# prkcda (Protein kinase C delta type), Danio rerio

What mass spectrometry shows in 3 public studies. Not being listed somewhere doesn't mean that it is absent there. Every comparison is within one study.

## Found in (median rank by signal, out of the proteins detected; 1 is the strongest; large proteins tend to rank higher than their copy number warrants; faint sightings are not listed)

• larval trunk  rank 580 of 5700 (1 study)
• ventricle  rank 1000 of 5000 (1 study)
• sperm  rank 3100 of 4700 (1 study)
• atrium  rank 3700 of 5300 (1 study)